**B3KUE6 (cDNA FLJ39696 fis, clone SMINT2011033, highly similar to Sorting and assembly machinery component 50 homolog), Homo sapiens**

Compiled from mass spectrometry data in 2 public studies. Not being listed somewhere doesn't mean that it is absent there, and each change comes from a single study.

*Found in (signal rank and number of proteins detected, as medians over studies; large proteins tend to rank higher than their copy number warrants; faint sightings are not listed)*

• craniopharyngioma [rank 3400 of 5300 (1 study)]

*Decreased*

• human HT-29 colorectal adenocarcinoma cells | 25 µM mitragynine (24 h) vs DMSO vehicle | 1.8× (n=5)
• human HT-29 colorectal adenocarcinoma cells | 50 µM mitragynine (24 h) vs DMSO vehicle | 2× (n=5)